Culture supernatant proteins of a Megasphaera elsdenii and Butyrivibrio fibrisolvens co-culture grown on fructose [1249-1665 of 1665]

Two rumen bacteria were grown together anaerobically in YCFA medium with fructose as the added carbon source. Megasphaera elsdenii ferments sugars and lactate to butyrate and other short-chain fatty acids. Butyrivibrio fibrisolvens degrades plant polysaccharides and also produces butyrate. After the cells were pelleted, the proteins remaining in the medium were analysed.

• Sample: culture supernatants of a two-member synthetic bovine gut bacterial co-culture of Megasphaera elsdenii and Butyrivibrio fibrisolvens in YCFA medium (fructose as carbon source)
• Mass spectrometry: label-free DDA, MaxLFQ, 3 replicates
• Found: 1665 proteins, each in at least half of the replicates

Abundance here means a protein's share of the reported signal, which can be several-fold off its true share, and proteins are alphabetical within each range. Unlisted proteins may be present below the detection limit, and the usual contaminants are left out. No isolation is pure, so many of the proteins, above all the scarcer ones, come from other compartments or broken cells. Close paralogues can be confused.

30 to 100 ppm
• AVO73482.1 serine dehydratase subunit alpha family protein from Megasphaera elsdenii
• AVO73713.1 5'/3'-nucleotidase SurE from Megasphaera elsdenii
• AVO73835.1 Lrp/AsnC family transcriptional regulator from Megasphaera elsdenii
• AVO73875.1 RNA-binding protein from Megasphaera elsdenii
• AVO73944.1 hypothetical protein C6362_02715 from Megasphaera elsdenii
• AVO74291.1 peptidylprolyl isomerase from Megasphaera elsdenii
• AVO74354.1 DUF871 domain-containing protein from Megasphaera elsdenii
• AVO74367.1 FAD-binding oxidoreductase from Megasphaera elsdenii
• AVO74428.1 30S ribosomal protein S3 from Megasphaera elsdenii
• AVO74434.1 50S ribosomal protein L5 from Megasphaera elsdenii
• AVO74436.1 30S ribosomal protein S8 from Megasphaera elsdenii
• AVO74498.1 ornithine decarboxylase from Megasphaera elsdenii
• AVO74754.1 thioesterase from Megasphaera elsdenii
• AVO74755.1 hypothetical protein C6362_07345 from Megasphaera elsdenii
• AVO74907.1 peptide chain release factor 1 from Megasphaera elsdenii
• AVO74918.1 alcohol dehydrogenase from Megasphaera elsdenii
• AVO74927.1 HD domain-containing protein from Megasphaera elsdenii
• AVO74933.1 transketolase from Megasphaera elsdenii
• AVO75004.1 MBL fold metallo-hydrolase from Megasphaera elsdenii
• AVO75038.1 hypothetical protein C6362_08905 from Megasphaera elsdenii
• AVO75062.1 dihydrolipoamide dehydrogenase from Megasphaera elsdenii
• AVO75063.1 30S ribosomal protein S15 from Megasphaera elsdenii
• AVO75191.1 ATP synthase F0 subunit B from Megasphaera elsdenii
• AVO75302.1 glutamate racemase from Megasphaera elsdenii
• AVO75333.1 riboflavin synthase from Megasphaera elsdenii
• AVO75378.1 transcriptional repressor LexA from Megasphaera elsdenii
• CS5D02G425100.1.cds1
• SHH02520.1 ABC-2 type transport system ATP-binding protein from Butyrivibrio fibrisolvens
• SHH03514.1 phosphate starvation-inducible protein PhoH from Butyrivibrio fibrisolvens
• SHH42705.1 cell division protein FtsA from Butyrivibrio fibrisolvens
• SHH43576.1 hypothetical protein SAMN02745229_00440 from Butyrivibrio fibrisolvens
• SHH45756.1 MacB-like periplasmic core domain from Butyrivibrio fibrisolvens
• SHH48893.1 zinc-ribbon domain-containing protein from Butyrivibrio fibrisolvens
• SHH53662.1 3-dehydroquinate dehydratase from Butyrivibrio fibrisolvens
• SHH53735.1 hypothetical protein SAMN02745229_00613 from Butyrivibrio fibrisolvens
• SHH58513.1 beta-glucosidase from Butyrivibrio fibrisolvens
• SHH66607.1 Sugar phosphate isomerase/epimerase from Butyrivibrio fibrisolvens
• SHH67655.1 beta-glucosidase from Butyrivibrio fibrisolvens
• SHH70101.1 ribosomal-protein-alanine N-acetyltransferase from Butyrivibrio fibrisolvens
• SHH82309.1 hypothetical protein SAMN02745229_00898 from Butyrivibrio fibrisolvens
• SHH83645.1 polyphosphate kinase from Butyrivibrio fibrisolvens
• SHH84648.1 Transglutaminase-like superfamily protein from Butyrivibrio fibrisolvens
• SHH87936.1 MutS domain V from Butyrivibrio fibrisolvens
• SHH87959.1 ribonuclease HI from Butyrivibrio fibrisolvens
• SHH88049.1 diguanylate cyclase (GGDEF) domain-containing protein from Butyrivibrio fibrisolvens
• SHH88580.1 glycogen operon protein from Butyrivibrio fibrisolvens
• SHH88938.1 D-alanyl-D-alanine carboxypeptidase from Butyrivibrio fibrisolvens
• SHH89690.1 Response regulator receiver domain-containing protein from Butyrivibrio fibrisolvens
• SHH90745.1 Methyltransferase domain-containing protein from Butyrivibrio fibrisolvens
• SHH93109.1 hypothetical protein SAMN02745229_01207 from Butyrivibrio fibrisolvens
• SHH93306.1 hypothetical protein SAMN02745229_01215 from Butyrivibrio fibrisolvens
• SHH93470.1 hypothetical protein SAMN02745229_01222 from Butyrivibrio fibrisolvens
• SHH94243.1 Predicted component of the ribosome quality control (RQC) complex, YloA/Tae2 family, contains fibronectin-binding (FbpA) and DUF814 domains from Butyrivibrio fibrisolvens
• SHH94402.1 carbamoyl-phosphate synthase large subunit from Butyrivibrio fibrisolvens
• SHH94811.1 PilZ domain-containing protein from Butyrivibrio fibrisolvens
• SHI04586.1 Spore germination protein YaaH from Butyrivibrio fibrisolvens
• SHI11772.1 from Butyrivibrio fibrisolvens
• SHI12742.1 Chromosome segregation protein Spo0J, contains ParB-like nuclease domain from Butyrivibrio fibrisolvens
• SHI13090.1 Glycosyl transferase family 2 from Butyrivibrio fibrisolvens
• SHI13248.1 HPr Serine kinase C-terminal domain-containing protein from Butyrivibrio fibrisolvens
• SHI13895.1 hypothetical protein SAMN02745229_01656 from Butyrivibrio fibrisolvens
• SHI14984.1 Transcriptional regulator, contains XRE-family HTH domain from Butyrivibrio fibrisolvens
• SHI15216.1 cell division topological specificity factor from Butyrivibrio fibrisolvens
• SHI15235.1 septum site-determining protein MinC from Butyrivibrio fibrisolvens
• SHI15774.1 mannonate dehydratase from Butyrivibrio fibrisolvens
• SHI15921.1 GTP pyrophosphokinase from Butyrivibrio fibrisolvens
• SHI17812.1 HDIG domain-containing protein from Butyrivibrio fibrisolvens
• SHI18551.1 2',3'-cyclic-nucleotide 2'-phosphodiesterase / 3'-nucleotidase from Butyrivibrio fibrisolvens
• SHI18556.1 Beta-lactamase superfamily domain-containing protein from Butyrivibrio fibrisolvens
• SHI20330.1 hypothetical protein SAMN02745229_02035 from Butyrivibrio fibrisolvens
• SHI20481.1 excinuclease ABC subunit A from Butyrivibrio fibrisolvens
• SHI20620.1 ribonuclease J from Butyrivibrio fibrisolvens
• SHI20717.1 16S rRNA (uracil1498-N3)-methyltransferase from Butyrivibrio fibrisolvens
• SHI21824.1 L-amino acid N-acyltransferase YncA from Butyrivibrio fibrisolvens
• SHI21856.1 Acetyltransferase (GNAT) family protein from Butyrivibrio fibrisolvens
• SHI22466.1 Arsenate reductase, glutaredoxin family from Butyrivibrio fibrisolvens
• SHI22963.1 Holliday junction DNA helicase subunit RuvA from Butyrivibrio fibrisolvens
• SHI23258.1 radical SAM family uncharacterized protein from Butyrivibrio fibrisolvens
• SHI23289.1 3-methyladenine DNA glycosylase AlkD from Butyrivibrio fibrisolvens
• SHI23314.1 hypothetical protein SAMN02745229_02270 from Butyrivibrio fibrisolvens
• SHI25059.1 Acetyltransferase (GNAT) domain-containing protein from Butyrivibrio fibrisolvens
• SHI25093.1 Acetyltransferase (GNAT) family protein from Butyrivibrio fibrisolvens
• SHI25986.1 nitrogen fixation protein NifU from Butyrivibrio fibrisolvens
• SHI26160.1 beta-galactosidase from Butyrivibrio fibrisolvens
• SHI27329.1 Protein of unknown function from Butyrivibrio fibrisolvens
• SHI27933.1 Ribosomal protein S18 acetylase RimI from Butyrivibrio fibrisolvens
• SHI28057.1 Macrophage migration inhibitory factor (MIF) from Butyrivibrio fibrisolvens
• SHI28603.1 methyl-accepting chemotaxis protein from Butyrivibrio fibrisolvens
• SHI29250.1 5-bromo-4-chloroindolyl phosphate hydrolysis protein from Butyrivibrio fibrisolvens
• SHI29656.1 transcription elongation factor GreA from Butyrivibrio fibrisolvens
• SHI31138.1 dTDP-4-dehydrorhamnose 3,5-epimerase from Butyrivibrio fibrisolvens
• SHI32317.1 Glycosyltransferase involved in cell wall bisynthesis from Butyrivibrio fibrisolvens
• SHI33074.1 dolichol-phosphate mannosyltransferase from Butyrivibrio fibrisolvens
• SHI34827.1 16S rRNA (cytidine1402-2'-O)-methyltransferase from Butyrivibrio fibrisolvens
• SHI35109.1 hypothetical protein SAMN02745229_02947 from Butyrivibrio fibrisolvens
• SHI36066.1 methyl-accepting chemotaxis sensory transducer with Cache sensor from Butyrivibrio fibrisolvens
• SHI40354.1 Trp operon repressor family from Butyrivibrio fibrisolvens
• SHI40490.1 dihydrodipicolinate reductase from Butyrivibrio fibrisolvens
• SHI46711.1 DNA-binding transcriptional regulator YhcF, GntR family from Butyrivibrio fibrisolvens
• SHI49958.1 Nitroreductase from Butyrivibrio fibrisolvens
• SHI52630.1 glycerol kinase from Butyrivibrio fibrisolvens
• SHI52765.1 CubicO group peptidase, beta-lactamase class C family from Butyrivibrio fibrisolvens
• SHI53760.1 Lyzozyme M1 (1,4-beta-N-acetylmuramidase), GH25 family from Butyrivibrio fibrisolvens
• SHI55471.1 beta-galactosidase from Butyrivibrio fibrisolvens
• SHI58143.1 LD-carboxypeptidase LdcB, LAS superfamily from Butyrivibrio fibrisolvens
• SHI60225.1 hypothetical protein SAMN02745229_03345 from Butyrivibrio fibrisolvens
• SHI67028.1 transcriptional regulator, TetR family from Butyrivibrio fibrisolvens
• SHI70073.1 iron(III) transport system permease protein from Butyrivibrio fibrisolvens
• SHI72926.1 hypothetical protein SAMN02745229_03534 from Butyrivibrio fibrisolvens
• SHI73286.1 hypothetical protein SAMN02745229_03543 from Butyrivibrio fibrisolvens
• SHI77702.1 zinc-ribbon domain-containing protein from Butyrivibrio fibrisolvens
• SHI78446.1 protein of unknown function from Butyrivibrio fibrisolvens
• SHI85523.1 AhpC/TSA family protein from Butyrivibrio fibrisolvens
• SHI85608.1 4Fe-4S binding domain-containing protein from Butyrivibrio fibrisolvens
• SHI86625.1 type IV pilus assembly protein PilM from Butyrivibrio fibrisolvens
• SHI90218.1 hypothetical protein SAMN02745229_03809 from Butyrivibrio fibrisolvens
• SHI90369.1 serine/threonine protein kinase from Butyrivibrio fibrisolvens
• SHI94798.1 UTP-glucose-1-phosphate uridylyltransferase from Butyrivibrio fibrisolvens
• SHI95531.1 Ca-activated chloride channel family protein from Butyrivibrio fibrisolvens
• SHI95775.1 glutamine synthetase from Butyrivibrio fibrisolvens
• SHI96412.1 Membrane protease subunit, stomatin/prohibitin family, contains C-terminal Zn-ribbon domain from Butyrivibrio fibrisolvens
• SHI97132.1 hypothetical protein SAMN02745229_03915 from Butyrivibrio fibrisolvens
• SHJ07178.1 Nitroreductase from Butyrivibrio fibrisolvens
• SHJ11556.1 HTH-type transcriptional regulator / antitoxin HigA from Butyrivibrio fibrisolvens
• WP_005346657.1 ketol-acid reductoisomerase from Anaerobutyricum hallii
• WP_013064452.1 ATP-dependent Clp protease ATP-binding subunit ClpA from Prevotella ruminicola
• WP_014015863.1 class II fructose-bisphosphatase from Megasphaera elsdenii

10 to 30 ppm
• AVO73494.1 50S ribosomal protein L21 from Megasphaera elsdenii
• AVO73622.1 ferredoxin from Megasphaera elsdenii
• AVO73908.1 tRNA (guanosine(46)-N7)-methyltransferase TrmB from Megasphaera elsdenii
• AVO73933.1 cupin domain-containing protein from Megasphaera elsdenii
• AVO74068.1 NUDIX hydrolase from Megasphaera elsdenii
• AVO74087.1 DNA gyrase subunit A from Megasphaera elsdenii
• AVO74142.1 YbaB/EbfC family nucleoid-associated protein from Megasphaera elsdenii
• AVO74222.1 molecular chaperone Hsp90 from Megasphaera elsdenii
• AVO74238.1 D-cysteine desulfhydrase family protein from Megasphaera elsdenii
• AVO74368.1 hypothetical protein C6362_05135 from Megasphaera elsdenii
• AVO74384.1 50S ribosomal protein L9 from Megasphaera elsdenii
• AVO74427.1 50S ribosomal protein L22 from Megasphaera elsdenii
• AVO74439.1 30S ribosomal protein S5 from Megasphaera elsdenii
• AVO74448.1 30S ribosomal protein S13 from Megasphaera elsdenii
• AVO74606.1 hypothetical protein C6362_06515 from Megasphaera elsdenii
• AVO74761.1 hypothetical protein C6362_07375 from Megasphaera elsdenii
• AVO74768.1 DNA-binding response regulator from Megasphaera elsdenii
• AVO74789.1 UDP-N-acetylmuramate--L-alanine ligase from Megasphaera elsdenii
• AVO74796.1 HAD family hydrolase from Megasphaera elsdenii
• AVO74881.1 pyrroline-5-carboxylate reductase from Megasphaera elsdenii
• AVO74890.1 oxidoreductase from Megasphaera elsdenii
• AVO75030.1 ribosome silencing factor from Megasphaera elsdenii
• AVO75117.1 glycogen/starch/alpha-glucan phosphorylase from Megasphaera elsdenii
• AVO75319.1 DNA-directed RNA polymerase subunit omega from Megasphaera elsdenii
• AVO75489.1 Asp-tRNA(Asn)/Glu-tRNA(Gln) amidotransferase subunit GatC from Megasphaera elsdenii
• CS3B02G186100.1
• SHH03549.1 23S rRNA (pseudouridine1915-N3)-methyltransferase
• SHH04060.1 Uncharacterized protein, UPF0160 family
• SHH04259.1 hypothetical protein SAMN02745229_00071
• SHH04846.1 hypothetical protein SAMN02745229_00086
• SHH06296.1 O-acetyl-ADP-ribose deacetylase (regulator of RNase III), contains Macro domain
• SHH12478.1 SsrA-binding protein
• SHH12516.1 ribonuclease R
• SHH12792.1 oligopeptide transport system permease protein
• SHH13006.1 TPR repeat
• SHH13385.1 ADP-ribose pyrophosphatase
• SHH40738.1 hypothetical protein SAMN02745229_00363
• SHH41222.1 type VII secretion protein EssC, C-terminal domain-containing protein
• SHH41431.1 hypothetical protein SAMN02745229_00382
• SHH41508.1 hypothetical protein SAMN02745229_00384
• SHH41753.1 hypothetical protein SAMN02745229_00392
• SHH41988.1 hypothetical protein SAMN02745229_00399
• SHH42400.1 Acyl-CoA synthetase (AMP-forming)/AMP-acid ligase II
• SHH43655.1 GTP-binding protein LepA
• SHH44109.1 transcriptional regulator, TetR family
• SHH44377.1 hypothetical protein SAMN02745229_00458
• SHH44557.1 Flavin reductase like domain-containing protein
• SHH44933.1 Isopentenyldiphosphate isomerase
• SHH45126.1 Metallo-beta-lactamase superfamily protein
• SHH45218.1 AAA domain-containing protein
• SHH47168.1 hypothetical protein SAMN02745229_00521
• SHH47348.1 spermidine/putrescine transport system permease protein
• SHH47639.1 acyl carrier protein
• SHH47725.1 condensin subunit Smc
• SHH48350.1 signal peptidase I
• SHH48978.1 Tocopherol cyclase
• SHH53697.1 shikimate dehydrogenase
• SHH54410.1 Transcriptional regulator, contains XRE-family HTH domain
• SHH55648.1 beta-glucosidase
• SHH56848.1 protein of unknown function
• SHH58004.1 L-serine dehydratase
• SHH68005.1 DNA mismatch repair protein MutS2
• SHH68230.1 hypothetical protein SAMN02745229_00799
• SHH68683.1 tRNA (cytidine/uridine-2'-O-)-methyltransferase
• SHH68707.1 exonuclease, DNA polymerase III, epsilon subunit family
• SHH69073.1 putative multiple sugar transport system permease protein
• SHH69101.1 putative multiple sugar transport system permease protein
• SHH69265.1 methyl-accepting chemotaxis protein
• SHH82894.1 uncharacterized protein SAMN02745229_00920
• SHH83542.1 chorismate mutase
• SHH83578.1 hypothetical protein SAMN02745229_00942
• SHH84120.1 Protein of unknown function
• SHH84140.1 DNA-binding transcriptional regulator, MarR family
• SHH84717.1 alpha-D-xyloside xylohydrolase
• SHH87683.1 Zinc dependent phospholipase C
• SHH88557.1 Protein of unknown function
• SHH88684.1 DNA mismatch repair protein MutS
• SHH89950.1 small GTP-binding protein domain-containing protein
• SHH90350.1 hypothetical protein SAMN02745229_01142
• SHH90440.1 DNA-binding response regulator, OmpR family, contains REC and winged-helix (wHTH) domain
• SHH90549.1 hypothetical protein SAMN02745229_01151
• SHH90867.1 hypothetical protein SAMN02745229_01167
• SHH90958.1 hypothetical protein SAMN02745229_01171
• SHH92808.1 Putative inner membrane protein
• SHH92857.1 hypothetical protein SAMN02745229_01197
• SHH92879.1 Methyltransferase domain-containing protein
• SHH92926.1 Methyltransferase domain-containing protein
• SHH92960.1 TIGR02687 family protein
• SHH93005.1 ATP-dependent Lon protease
• SHH94060.1 hypothetical protein SAMN02745229_01248
• SHH94075.1 hypothetical protein SAMN02745229_01249
• SHH94345.1 CDP-diacylglycerol--glycerol-3-phosphate 3-phosphatidyltransferase
• SHH94440.1 cytidine deaminase
• SHH94606.1 hypothetical protein SAMN02745229_01280
• SHH94829.1 hypothetical protein SAMN02745229_01291
• SHI03082.1 hypothetical protein SAMN02745229_01314
• SHI03357.1 L-amino acid N-acyltransferase YncA
• SHI03462.1 methylmalonyl-CoA epimerase
• SHI03612.1 hypothetical protein SAMN02745229_01340
• SHI03791.1 Sugar transferase involved in LPS biosynthesis (colanic, teichoic acid)
• SHI04078.1 Glycosyltransferase family 52
• SHI04682.1 c-di-AMP phosphodiesterase, consists of a GGDEF-like and DHH domains
• SHI10603.1 transcriptional regulator, TetR family
• SHI10664.1 methyl-accepting chemotaxis protein
• SHI11175.1 2-isopropylmalate synthase
• SHI11242.1 hypothetical protein SAMN02745229_01476
• SHI12623.1 AAA domain (dynein-related subfamily)
• SHI13319.1 Coenzyme PQQ synthesis protein D (PqqD)
• SHI13586.1 DNA helicase-2 / ATP-dependent DNA helicase PcrA
• SHI13596.1 hypothetical protein SAMN02745229_01629
• SHI15118.1 CoA-substrate-specific enzyme activase, putative
• SHI15396.1 flagellar biosynthesis protein FlhF
• SHI15702.1 Transcriptional regulator, contains XRE-family HTH domain
• SHI17249.1 L-fucose isomerase
• SHI17454.1 flagellar protein FlaG
• SHI17479.1 hypothetical protein SAMN02745229_01859
• SHI17533.1 2-C-methyl-D-erythritol 4-phosphate cytidylyltransferase
• SHI17607.1 hypothetical protein SAMN02745229_01871
• SHI17648.1 raffinose/stachyose/melibiose transport system permease protein
• SHI17657.1 raffinose/stachyose/melibiose transport system permease protein
• SHI17762.1 hypothetical protein SAMN02745229_01886
• SHI17832.1 UDP-N-acetylglucosamine 1-carboxyvinyltransferase
• SHI18291.1 Acetyl esterase/lipase
• SHI20343.1 capsular exopolysaccharide family
• SHI20416.1 hypothetical protein SAMN02745229_02050
• SHI20497.1 carboxyl-terminal processing protease
• SHI20554.1 hypothetical protein SAMN02745229_02067
• SHI20632.1 Fur family transcriptional regulator, ferric uptake regulator
• SHI20653.1 putative holliday junction resolvase
• SHI20664.1 Uncharacterized protein, UPF0297 family
• SHI21747.1 2-enoate reductase
• SHI22070.1 Adenosine deaminase
• SHI22218.1 Methyl-accepting chemotaxis protein
• SHI22226.1 arabinogalactan oligomer / maltooligosaccharide transport system substrate-binding protein
• SHI23391.1 anti-sigma B factor antagonist
• SHI24240.1 ATP-binding cassette, subfamily F, member 3
• SHI24994.1 DNA-binding transcriptional regulator, ArsR family
• SHI25079.1 8-oxo-dGTP diphosphatase
• SHI25576.1 flagellin
• SHI25965.1 hypothetical protein SAMN02745229_02497
• SHI26138.1 uncharacterized protein TIGR03905
• SHI27323.1 protein of unknown function
• SHI27677.1 hypothetical protein SAMN02745229_02661
• SHI27689.1 hypothetical protein SAMN02745229_02663
• SHI27923.1 peptide-methionine (S)-S-oxide reductase
• SHI28064.1 Protein N-acetyltransferase, RimJ/RimL family
• SHI28302.1 Glycosyltransferase, GT2 family
• SHI28321.1 teichoic acid transport system ATP-binding protein
• SHI28458.1 flagellar hook-associated protein 2
• SHI28506.1 Flagellin FlgL
• SHI28525.1 FlgN protein
• SHI28531.1 anti-sigma-28 factor, FlgM family
• SHI28623.1 hypothetical protein SAMN02745229_02791
• SHI28627.1 transcription-repair coupling factor (superfamily II helicase)
• SHI29681.1 beta-glucosidase
• SHI29737.1 alpha-L-fucosidase
• SHI30074.1 Uncharacterized protein YqfA, UPF0365 family
• SHI31579.1 CDP-6-deoxy-D-xylo-4-hexulose-3-dehydrase
• SHI34638.1 hypothetical protein SAMN02745229_02937
• SHI39901.1 trk system potassium uptake protein TrkA
• SHI40075.1 Flavodoxin
• SHI40120.1 beta-galactosidase
• SHI43444.1 endo-1,4-beta-xylanase
• SHI43775.1 1-acyl-sn-glycerol-3-phosphate acyltransferase
• SHI47527.1 Heavy-metal-associated domain-containing protein
• SHI48675.1 hypothetical protein SAMN02745229_03165
• SHI51848.1 beta-mannosidase
• SHI55519.1 Ig-like domain (group 3)
• SHI56339.1 ribonuclease P protein component
• SHI58799.1 ribosome maturation factor RimP
• SHI59779.1 23S rRNA (cytidine1920-2'-O)/16S rRNA (cytidine1409-2'-O)-methyltransferase
• SHI62289.1 Ribosomal protein S18 acetylase RimI
• SHI66048.1 hypothetical protein SAMN02745229_03418
• SHI66244.1 hypothetical protein SAMN02745229_03422
• SHI66830.1 FMN-dependent NADH-azoreductase
• SHI67130.1 DNA-binding transcriptional regulator, PadR family
• SHI70834.1 multiple sugar transport system permease protein
• SHI72552.1 Cell wall-associated hydrolase, NlpC family
• SHI75023.1 DNA-binding transcriptional regulator, GntR family
• SHI76193.1 beta-glucosidase
• SHI77806.1 5-methyltetrahydrofolate--homocysteine methyltransferase
• SHI78826.1 Acetyltransferase (GNAT) domain-containing protein
• SHI80781.1 MoxR-like ATPase
• SHI82399.1 xylan 1,4-beta-xylosidase
• SHI84769.1 electron transport complex protein RnfD
• SHI86263.1 hypothetical protein SAMN02745229_03744
• SHI90019.1 single-stranded-DNA-specific exonuclease
• SHI90054.1 UDP-N-acetylmuramoylalanyl-D-glutamate--2,6-diaminopimelate ligase
• SHI91766.1 LytTr DNA-binding domain-containing protein
• SHI92029.1 2-C-methyl-D-erythritol 4-phosphate cytidylyltransferase
• SHI93411.1 Glycosyl hydrolase family 67 N-terminus
• SHI93783.1 multiple sugar transport system permease protein
• SHI94580.1 diaminopimelate decarboxylase
• SHI96615.1 N-6 DNA Methylase
• SHI97300.1 toxin YoeB
• SHI97392.1 hypothetical protein SAMN02745229_03921, partial
• SHI97927.1 protein of unknown function
• SHI98221.1 hypothetical protein SAMN02745229_03931
• SHJ01556.1 Protein of unknown function
• SHJ02962.1 Diadenosine tetraphosphate (Ap4A) hydrolase
• SHJ04542.1 Uncharacterized protein YPO0396
• WP_013063754.1 ATP-dependent Clp protease ATP-binding subunit from Prevotella ruminicola
• WP_014015054.1 HAD family hydrolase from Megasphaera elsdenii
• WP_096241212.1 elongation factor G
• WP_096241700.1 DNA-directed RNA polymerase subunit beta

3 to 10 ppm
• AVO73485.1 tRNA (uridine(34)/cytosine(34)/5-carboxymethylaminomethyluridine(34)-2'-O)-methyltransferase TrmL from Megasphaera elsdenii
• AVO73982.1 glutamate synthase large subunit from Megasphaera elsdenii
• AVO74165.1 DNA polymerase III subunit beta from Megasphaera elsdenii
• AVO74289.1 hypothetical protein C6362_04670 from Megasphaera elsdenii
• AVO74539.1 PTS-dependent dihydroxyacetone kinase phosphotransferase subunit DhaM from Megasphaera elsdenii
• AVO74766.1 dihydroneopterin aldolase from Megasphaera elsdenii
• AVO75102.1 electron transfer flavoprotein beta subunit/FixA family protein from Megasphaera elsdenii
• AVO75178.1 GatB/YqeY domain-containing protein from Megasphaera elsdenii
• SHH02590.1 SPFH domain / Band 7 family protein
• SHH02768.1 small conductance mechanosensitive channel
• SHH04299.1 Ribosomal protein S18 acetylase RimI
• SHH04882.1 Copper chaperone CopZ
• SHH12410.1 putative aldouronate transport system permease protein
• SHH13036.1 hypothetical protein SAMN02745229_00309
• SHH52459.1 ATP-binding cassette, subfamily B
• SHH52500.1 ATP-binding cassette, subfamily B
• SHH58253.1 zinc transport system substrate-binding protein
• SHH67903.1 23S rRNA (uracil1939-C5)-methyltransferase
• SHH83612.1 exopolyphosphatase / guanosine-5'-triphosphate,3'-diphosphate pyrophosphatase
• SHH85254.1 Putative transposase, YhgA-like
• SHH85878.1 Beta-xylosidase
• SHH88281.1 Uncharacterized conserved protein, contains FIST_N domain
• SHH88411.1 ABC-2 type transport system permease protein
• SHH88706.1 DNA mismatch repair protein MutL
• SHH89231.1 Sugar kinase of the NBD/HSP70 family, may contain an N-terminal HTH domain
• SHH90255.1 EAL domain, c-di-GMP-specific phosphodiesterase class I (or its enzymatically inactive variant)
• SHH94278.1 hypothetical protein SAMN02745229_01261
• SHH94327.1 ribosomal protein S12 methylthiotransferase
• SHI03235.1 ABC-type bacteriocin/lantibiotic exporter, contains an N-terminal double-glycine peptidase domain
• SHI03957.1 ABC-type multidrug transport system, ATPase and permease component
• SHI04270.1 exopolysaccharide biosynthesis polyprenyl glycosylphosphotransferase
• SHI04286.1 Glycosyltransferase involved in cell wall bisynthesis
• SHI04896.1 toxin ParE1/3/4
• SHI11878.1 tRNA (adenine22-N1)-methyltransferase
• SHI13019.1 capsular exopolysaccharide family
• SHI13394.1 ABC-type multidrug transport system, ATPase and permease component
• SHI13607.1 hypothetical protein SAMN02745229_01630
• SHI15587.1 hypothetical protein SAMN02745229_01720
• SHI17145.1 hypothetical protein SAMN02745229_01820
• SHI18610.1 methyl-accepting chemotaxis protein
• SHI21902.1 alpha-glucosidase
• SHI22243.1 hypothetical protein SAMN02745229_02162
• SHI24033.1 oxaloacetate decarboxylase, beta subunit
• SHI25252.1 Uncharacterized membrane-anchored protein YitT, contains DUF161 and DUF2179 domains
• SHI26310.1 hypothetical protein SAMN02745229_02554
• SHI27311.1 AraC family transcriptional regulator
• SHI27749.1 reactive intermediate/imine deaminase
• SHI27813.1 DNA helicase/exodeoxyribonuclease V, subunit A
• SHI27903.1 Ribosomal protein S18 acetylase RimI
• SHI28357.1 Ig-like domain (group 2)
• SHI29102.1 Uncharacterized membrane protein YesL
• SHI29135.1 SH3 domain-containing protein
• SHI32436.1 ABC-type multidrug transport system, ATPase and permease component
• SHI35931.1 beta-glucosidase
• SHI36247.1 DNA polymerase-3 subunit alpha
• SHI45607.1 sulfate permease, SulP family
• SHI45841.1 hypothetical protein SAMN02745229_03113
• SHI49824.1 exonuclease SbcC
• SHI52717.1 phosphate:Na+ symporter
• SHI56149.1 ribosome-associated protein
• SHI56557.1 tRNA uridine 5-carboxymethylaminomethyl modification enzyme
• SHI58621.1 DNA polymerase-3 subunit alpha
• SHI60030.1 DNA helicase-2 / ATP-dependent DNA helicase PcrA
• SHI62515.1 4Fe-4S binding domain-containing protein
• SHI70655.1 raffinose/stachyose/melibiose transport system substrate-binding protein
• SHI71998.1 fibro-slime domain-containing protein/pilin isopeptide linkage domain-containing protein
• SHI93555.1 ABC-type glycerol-3-phosphate transport system, permease component
• SHI95733.1 glutamate synthase (ferredoxin)
• SHI96713.1 Cro/C1-type HTH DNA-binding domain-containing protein
• SHI99071.1 Glycosyltransferase involved in cell wall bisynthesis
• SHJ00222.1 hypothetical protein SAMN02745229_03957
• SHJ10293.1 ATP-binding cassette, subfamily B
• SHJ10340.1 ATP-binding cassette, subfamily B
• SHJ12158.1 hypothetical protein SAMN02745229_04124, partial
• WP_013063268.1 glycine dehydrogenase subunit 2 from Prevotella ruminicola

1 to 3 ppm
• AVO74814.1 IreB family regulatory phosphoprotein from Megasphaera elsdenii
• AVO75452.1 DUF2922 domain-containing protein from Megasphaera elsdenii
• SHI15811.1 diguanylate cyclase (GGDEF) domain-containing protein from Butyrivibrio fibrisolvens
• SHI17377.1 hypothetical protein SAMN02745229_01847 from Butyrivibrio fibrisolvens
• SHI25246.1 ATP-binding cassette, subfamily B from Butyrivibrio fibrisolvens
• SHI35566.1 hypothetical protein SAMN02745229_02957 from Butyrivibrio fibrisolvens
• SHI61943.1 xylulokinase from Butyrivibrio fibrisolvens
• SHJ10780.1 hypothetical protein SAMN02745229_04107 from Butyrivibrio fibrisolvens

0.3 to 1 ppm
• AVO74746.1 hypothetical protein C6362_07290 from Megasphaera elsdenii
• SHI49591.1 acyl carrier protein from Butyrivibrio fibrisolvens